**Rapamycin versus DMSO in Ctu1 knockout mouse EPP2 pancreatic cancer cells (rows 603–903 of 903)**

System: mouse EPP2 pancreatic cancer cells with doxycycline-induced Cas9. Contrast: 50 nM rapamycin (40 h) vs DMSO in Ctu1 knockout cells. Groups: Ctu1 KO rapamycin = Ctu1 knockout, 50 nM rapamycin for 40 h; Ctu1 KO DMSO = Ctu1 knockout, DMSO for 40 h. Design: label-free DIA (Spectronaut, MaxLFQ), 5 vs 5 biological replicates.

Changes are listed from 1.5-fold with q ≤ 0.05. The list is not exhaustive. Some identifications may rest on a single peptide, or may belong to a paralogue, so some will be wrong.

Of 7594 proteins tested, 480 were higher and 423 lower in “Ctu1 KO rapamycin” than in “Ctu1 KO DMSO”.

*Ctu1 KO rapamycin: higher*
- Acot13	1.6×, 5/5 agree, q=0.002
- Triobp	1.6×, 5/5 agree, q=0.0002
- Sh3bgrl3	1.6×, 5/5 agree, q=0.007
- Impact	1.6×, 5/5 agree, q=0.0003
- Suox	1.6×, 5/5 agree, q=0.0007
- Hexb	1.6×, 5/5 agree, q=0.02
- Ap3m2	1.6×, 5/5 agree, q=0.009
- Pon3	1.6×, 5/5 agree, q=0.02
- Mtus1	1.6×, 5/5 agree, q=0.0008
- Ccdc28a	1.6×, 5/5 agree, q=0.009
- Capn2	1.6×, 5/5 agree, q=0.0002
- Ppp3ca	1.6×, 5/5 agree, q=0.0002
- Csrp2	1.6×, 5/5 agree, q=0.0003
- Rai14	1.6×, 5/5 agree, q=0.0001
- Nsun7	1.6×, 5/5 agree, q=0.0008
- Alcam	1.6×, 5/5 agree, q=0.001
- Ulk3	1.6×, 5/5 agree, q=0.01
- Lmcd1	1.6×, 3/3 agree, q=0.04
- Ugt1a6	1.6×, 5/5 agree, q=0.005
- Q8VE95 – UPF0598 protein C8orf82 homolog	1.6×, 5/5 agree, q=0.0003
- Sos2	1.6×, 5/5 agree, q=0.006
- Rab5b	1.6×, 5/5 agree, q=0.004
- Flad1	1.6×, 5/5 agree, q=0.0005
- Tkfc	1.6×, 5/5 agree, q=0.0002
- Tpst2	1.6×, 4/5 agree, q=0.04
- Yipf4	1.6×, 5/5 agree, q=0.001
- Plpp6	1.6×, 5/5 agree, q=0.002
- Fam120c	1.6×, 5/5 agree, q=0.0002
- Slc25a46	1.6×, 5/5 agree, q=0.002
- Ano1	1.6×, 5/5 agree, q=0.007
- Phldb1	1.6×, 5/5 agree, q=0.0002
- Brox	1.6×, 5/5 agree, q=0.0003
- Sgpl1	1.6×, 5/5 agree, q=0.004
- Fgfr1	1.6×, 5/5 agree, q=0.003
- Atl3	1.6×, 5/5 agree, q=0.0002
- Rab11fip5	1.6×, 5/5 agree, q=0.02
- Poglut3	1.6×, 5/5 agree, q=0.002
- Pcdh19	1.6×, 5/5 agree, q=0.0007
- Col1a1	1.6×, 4/5 agree, q=0.01
- Epg5	1.6×, 5/5 agree, q=0.0006
- Ilvbl	1.6×, 5/5 agree, q=0.0003
- Acad11	1.6×, 5/5 agree, q=0.0005
- Sft2d2	1.6×, 5/5 agree, q=0.01
- Ptgr1	1.6×, 5/5 agree, q=0.002
- Ddah2	1.6×, 5/5 agree, q=0.001
- Npepl1	1.6×, 5/5 agree, q=0.0002
- Pcdha12	1.6×, 5/5 agree, q=0.0002
- Golt1b	1.6×, 5/5 agree, q=0.0007
- Fmnl1	1.6×, 5/5 agree, q=0.001
- Tbc1d9b	1.6×, 5/5 agree, q=0.002
- Skt	1.6×, 5/5 agree, q=0.0008
- Map6	1.6×, 5/5 agree, q=0.002
- Scai	1.6×, 5/5 agree, q=0.002
- Calu	1.6×, 5/5 agree, q=0.0003
- Rtn4	1.6×, 5/5 agree, q=0.0007
- Dpagt1	1.6×, 5/5 agree, q=0.003
- Meak7	1.6×, 5/5 agree, q=0.0006
- Acot8	1.6×, 5/5 agree, q=0.0003
- Ngly1	1.6×, 5/5 agree, q=0.0004
- Oma1	1.6×, 5/5 agree, q=0.01
- Mid1	1.6×, 5/5 agree, q=0.001
- Fam110c	1.6×, 5/5 agree, q=0.004
- Msrb3	1.6×, 5/5 agree, q=0.0002
- Ctsd	1.6×, 5/5 agree, q=0.0005
- Vkorc1	1.6×, 5/5 agree, q=0.002
- Gch1	1.6×, 5/5 agree, q=0.004
- Acadsb	1.6×, 5/5 agree, q=0.0003
- Rbm47	1.6×, 5/5 agree, q=0.007
- Nucb2	1.6×, 5/5 agree, q=0.02
- Pls3	1.6×, 5/5 agree, q=0.0002
- Rhoq	1.6×, 4/5 agree, q=0.03
- Erlin2	1.6×, 5/5 agree, q=0.0006
- Ctsa	1.6×, 5/5 agree, q=0.004
- Plekhg2	1.6×, 5/5 agree, q=0.01
- Ifi47	1.6×, 5/5 agree, q=0.002
- Ppt1	1.6×, 5/5 agree, q=0.0006
- S100a1	1.6×, 5/5 agree, q=0.003
- Pofut2	1.6×, 5/5 agree, q=0.01
- Ptgr3	1.6×, 5/5 agree, q=0.0002
- Aida	1.6×, 5/5 agree, q=0.0003
- Trim3	1.6×, 5/5 agree, q=0.0003
- Rmdn1	1.6×, 5/5 agree, q=0.002
- Tgfbr3	1.6×, 5/5 agree, q=0.006
- Cbr4	1.6×, 5/5 agree, q=0.008
- Fut8	1.6×, 5/5 agree, q=0.004
- Wdr45	1.6×, 5/5 agree, q=0.005
- Ndrg1	1.6×, 5/5 agree, q=0.004
- Rab3b	1.6×, 5/5 agree, q=0.02
- Lrrfip1	1.6×, 5/5 agree, q=0.0002
- Akr1a1	1.6×, 5/5 agree, q=0.0002
- Pgghg	1.6×, 5/5 agree, q=0.0006
- Cuedc1	1.6×, 5/5 agree, q=0.004
- Inf2	1.6×, 5/5 agree, q=0.0002
- Klf4	1.6×, 5/5 agree, q=0.003
- Rimoc1	1.6×, 5/5 agree, q=0.003
- Rras	1.6×, 5/5 agree, q=0.002
- Bola3	1.6×, 5/5 agree, q=0.03
- Parvb	1.6×, 5/5 agree, q=0.0007
- Kctd12	1.6×, 5/5 agree, q=0.0004
- Hsdl2	1.6×, 5/5 agree, q=0.001
- Dok1	1.6×, 5/5 agree, q=0.002
- Osbpl5	1.6×, 5/5 agree, q=0.005
- Tbc1d2b	1.6×, 5/5 agree, q=0.004
- Crat	1.6×, 5/5 agree, q=0.003
- Sh2d5	1.6×, 5/5 agree, q=0.003
- Antxr2	1.6×, 5/5 agree, q=0.001
- Abcb8	1.6×, 5/5 agree, q=0.003
- Arhgap1	1.6×, 5/5 agree, q=0.0001
- Cnn2	1.5×, 5/5 agree, q=0.01
- Nudt18	1.5×, 5/5 agree, q=0.002
- Zfyve26	1.5×, 5/5 agree, q=0.002
- Sipa1l1	1.5×, 5/5 agree, q=0.0003
- Slc14a1	1.5×, 5/5 agree, q=0.009
- Rhob	1.5×, 5/5 agree, q=0.002
- Arl4c	1.5×, 5/5 agree, q=0.008
- Asap1	1.5×, 5/5 agree, q=0.0002
- Ppp2r5b	1.5×, 5/5 agree, q=0.006
- Acsf2	1.5×, 5/5 agree, q=0.004
- Lgals3	1.5×, 5/5 agree, q=0.0002
- Rragc	1.5×, 5/5 agree, q=0.0003
- Man2a2	1.5×, 5/5 agree, q=0.003
- Kdelr1	1.5×, 4/5 agree, q=0.04
- Nek9	1.5×, 5/5 agree, q=0.0003
- Serpinb9	1.5×, 5/5 agree, q=0.003
- Cdipt	1.5×, 5/5 agree, q=0.02
- Uros	1.5×, 5/5 agree, q=0.004
- Mfsd10	1.5×, 5/5 agree, q=0.003
- Prune2	1.5×, 5/5 agree, q=0.0005
- Thnsl1	1.5×, 5/5 agree, q=0.003
- Mtarc2	1.5×, 5/5 agree, q=0.002
- Retreg2	1.5×, 4/5 agree, q=0.03
- Errfi1	1.5×, 5/5 agree, q=0.004
- Hmga1	1.5×, 5/5 agree, q=0.0006
- Hebp1	1.5×, 5/5 agree, q=0.002
- Blvrb	1.5×, 5/5 agree, q=0.0006
- Scaper	1.5×, 5/5 agree, q=0.007
- Ptms	1.5×, 5/5 agree, q=0.006
- Oga	1.5×, 5/5 agree, q=0.002
- Amn1	1.5×, 4/5 agree, q=0.04
- Rcn3	1.5×, 5/5 agree, q=0.01
- Osbpl3	1.5×, 5/5 agree, q=0.002
- Adgra2	1.5×, 5/5 agree, q=0.004
- Sec23a	1.5×, 5/5 agree, q=0.0004
- Lamp1	1.5×, 5/5 agree, q=0.003
- Sgms2	1.5×, 5/5 agree, q=0.01
- Faf2	1.5×, 5/5 agree, q=0.0002
- Ech1	1.5×, 5/5 agree, q=0.03
- Bcl2l1	1.5×, 5/5 agree, q=0.002
- Slc33a1	1.5×, 5/5 agree, q=0.002
- Rab7b	1.5×, 5/5 agree, q=0.004
- Prune1	1.5×, 5/5 agree, q=0.0003
- Slc27a4	1.5×, 5/5 agree, q=0.002
- Rcn2	1.5×, 5/5 agree, q=0.0009
- Lclat1	1.5×, 5/5 agree, q=0.0002
- Gns	1.5×, 5/5 agree, q=0.0008
- Tfcp2	1.5×, 5/5 agree, q=0.0006
- Camk2b	1.5×, 5/5 agree, q=0.0002
- Flot1	1.5×, 5/5 agree, q=0.007
- Itga6	1.5×, 5/5 agree, q=0.008
- Clu	1.5×, 5/5 agree, q=0.002
- Acaa1a	1.5×, 5/5 agree, q=0.0004
- Man2c1	1.5×, 5/5 agree, q=0.0002
- Vac14	1.5×, 5/5 agree, q=0.0003
- Ckb	1.5×, 5/5 agree, q=0.003
- Ankh	1.5×, 5/5 agree, q=0.003
- Bcas3	1.5×, 5/5 agree, q=0.003
- Irak1	1.5×, 5/5 agree, q=0.004
- Angptl2	1.5×, 5/5 agree, q=0.001
- Gsto1	1.5×, 5/5 agree, q=0.0002
- Gxylt2	1.5×, 5/5 agree, q=0.003
- Lmo7	1.5×, 5/5 agree, q=0.001
- Anxa2	1.5×, 5/5 agree, q=0.0002
- Golga5	1.5×, 5/5 agree, q=0.0004
- Galk2	1.5×, 5/5 agree, q=0.0003
- Gss	1.5×, 5/5 agree, q=0.0002
- Piezo1	1.5×, 5/5 agree, q=0.002
- Htra1	1.5×, 5/5 agree, q=0.02
- Dnmbp	1.5×, 5/5 agree, q=0.0008
- Pdgfrb	1.5×, 4/5 agree, q=0.04

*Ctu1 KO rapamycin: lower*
- Esr1	1.6×, 5/5 agree, q=0.0009
- Hirip3	1.6×, 5/5 agree, q=0.006
- Ccdc77	1.6×, 5/5 agree, q=0.002
- Snw1	1.6×, 5/5 agree, q=0.0003
- Tdp2	1.6×, 5/5 agree, q=0.0002
- H1-5	1.6×, 5/5 agree, q=0.0004
- Pold2	1.6×, 5/5 agree, q=0.0002
- Fbxl6	1.6×, 5/5 agree, q=0.003
- Ccdc12	1.6×, 5/5 agree, q=0.02
- Noc4l	1.6×, 5/5 agree, q=0.004
- Tasor2	1.6×, 5/5 agree, q=0.0007
- Rbm38	1.6×, 5/5 agree, q=0.007
- Cetn3	1.6×, 5/5 agree, q=0.001
- Foxo3	1.6×, 4/5 agree, q=0.03
- Ddx39a	1.6×, 5/5 agree, q=0.0002
- Fbxo21	1.6×, 5/5 agree, q=0.003
- Phf10	1.6×, 5/5 agree, q=0.0004
- Nsd2	1.6×, 5/5 agree, q=0.0002
- Znf507	1.6×, 5/5 agree, q=0.01
- Tyms	1.6×, 5/5 agree, q=0.0003
- Zmat2	1.6×, 5/5 agree, q=0.005
- Dcaf1	1.6×, 5/5 agree, q=0.0002
- Aqr	1.6×, 5/5 agree, q=0.0002
- Anln	1.6×, 5/5 agree, q=0.0008
- Nufip1	1.6×, 5/5 agree, q=0.001
- Gtpbp4	1.6×, 5/5 agree, q=0.0003
- N4bp3	1.6×, 5/5 agree, q=0.03
- Utp14b	1.6×, 5/5 agree, q=0.001
- Hpdl	1.6×, 5/5 agree, q=0.004
- Wdr74	1.6×, 5/5 agree, q=0.0006
- Met	1.6×, 5/5 agree, q=0.004
- Npm3	1.6×, 5/5 agree, q=0.0003
- Fpgs	1.6×, 5/5 agree, q=0.0004
- Rbmx	1.6×, 5/5 agree, q=0.004
- Wdr43	1.6×, 5/5 agree, q=0.0005
- Bub1	1.6×, 5/5 agree, q=0.002
- Crnkl1	1.6×, 5/5 agree, q=0.0006
- Rbmx2	1.6×, 5/5 agree, q=0.01
- Rps19	1.6×, 5/5 agree, q=0.0004
- Smtn	1.6×, 5/5 agree, q=0.002
- Oard1	1.6×, 5/5 agree, q=0.0007
- Smim26	1.6×, 4/4 agree, q=0.04
- Rad51c	1.6×, 5/5 agree, q=0.002
- Utp6	1.6×, 5/5 agree, q=0.0003
- Virma	1.6×, 5/5 agree, q=0.001
- Ndrg2	1.6×, 5/5 agree, q=0.006
- Gpc1	1.6×, 5/5 agree, q=0.0005
- Dus1l	1.6×, 5/5 agree, q=0.002
- Cfdp1	1.6×, 5/5 agree, q=0.01
- Rnf138	1.6×, 5/5 agree, q=0.01
- Anp32e	1.6×, 5/5 agree, q=0.001
- Terf1	1.5×, 5/5 agree, q=0.001
- Arhgap19	1.5×, 5/5 agree, q=0.008
- Brca1	1.5×, 5/5 agree, q=0.002
- Ifrd2	1.5×, 5/5 agree, q=0.0009
- Ppp2r3c	1.5×, 5/5 agree, q=0.01
- Dhodh	1.5×, 5/5 agree, q=0.0005
- Acbd6	1.5×, 5/5 agree, q=0.003
- Znf106	1.5×, 5/5 agree, q=0.003
- Nop53	1.5×, 5/5 agree, q=0.01
- Them6	1.5×, 5/5 agree, q=0.003
- Nudt16l1	1.5×, 5/5 agree, q=0.0004
- Phb1	1.5×, 5/5 agree, q=0.0003
- Cdc20	1.5×, 5/5 agree, q=0.0004
- Ddx41	1.5×, 5/5 agree, q=0.0003
- Wtap	1.5×, 5/5 agree, q=0.0007
- Gemin5	1.5×, 5/5 agree, q=0.0002
- Talpid3	1.5×, 5/5 agree, q=0.02
- Usp3	1.5×, 5/5 agree, q=0.001
- Trps1	1.5×, 5/5 agree, q=0.01
- H3c1	1.5×, 5/5 agree, q=0.008
- Cdk2ap1	1.5×, 5/5 agree, q=0.01
- Rpf1	1.5×, 5/5 agree, q=0.0008
- Rpsa	1.5×, 5/5 agree, q=0.0002
- Ptrhd1	1.5×, 5/5 agree, q=0.005
- Pimreg	1.5×, 5/5 agree, q=0.001
- Abcf2	1.5×, 5/5 agree, q=0.0002
- Psme3	1.5×, 5/5 agree, q=0.0005
- Nsa2	1.5×, 5/5 agree, q=0.001
- Rlf	1.5×, 5/5 agree, q=0.002
- Cwc22	1.5×, 5/5 agree, q=0.0003
- Nuf2	1.5×, 5/5 agree, q=0.0008
- Znf638	1.5×, 5/5 agree, q=0.0002
- Bpgm	1.5×, 5/5 agree, q=0.001
- Nop14	1.5×, 5/5 agree, q=0.0009
- Rbbp7	1.5×, 5/5 agree, q=0.006
- Hk2	1.5×, 5/5 agree, q=0.0003
- Med4	1.5×, 5/5 agree, q=0.02
- Pole4	1.5×, 5/5 agree, q=0.01
- Ccnb1	1.5×, 5/5 agree, q=0.0008
- Slc5a3	1.5×, 5/5 agree, q=0.01
- Bdh1	1.5×, 5/5 agree, q=0.007
- Snrpc	1.5×, 5/5 agree, q=0.004
- Lamc1	1.5×, 5/5 agree, q=0.0003
- Cst3	1.5×, 5/5 agree, q=0.02
- Sirt1	1.5×, 5/5 agree, q=0.006
- Rpf2	1.5×, 5/5 agree, q=0.0005
- Lcmt2	1.5×, 5/5 agree, q=0.03
- Kif7	1.5×, 5/5 agree, q=0.008
- Pold1	1.5×, 5/5 agree, q=0.0003
- Lmnb1	1.5×, 5/5 agree, q=0.0005
- Diaph3	1.5×, 5/5 agree, q=0.0003
- Slc6a6	1.5×, 5/5 agree, q=0.001
- Dusp9	1.5×, 5/5 agree, q=0.0007
- Znf280d	1.5×, 5/5 agree, q=0.006
- Polr3g	1.5×, 5/5 agree, q=0.01
- Rbmxl1	1.5×, 5/5 agree, q=0.007
- Desi1	1.5×, 5/5 agree, q=0.03
- Mis12	1.5×, 5/5 agree, q=0.02
- Nol12	1.5×, 5/5 agree, q=0.001
- Etv3	1.5×, 5/5 agree, q=0.009
- Pet117	1.5×, 5/5 agree, q=0.03
- Son	1.5×, 5/5 agree, q=0.001
- Cluh	1.5×, 5/5 agree, q=0.0005
- Eif4a3	1.5×, 5/5 agree, q=0.0004
- Ecd	1.5×, 5/5 agree, q=0.0003
- Gins1	1.5×, 5/5 agree, q=0.001
- Mtbp	1.5×, 5/5 agree, q=0.002
- Topbp1	1.5×, 5/5 agree, q=0.0004
- Rsbn1	1.5×, 5/5 agree, q=0.0005
- Wrap73	1.5×, 5/5 agree, q=0.005
- Hmgb3	1.5×, 5/5 agree, q=0.002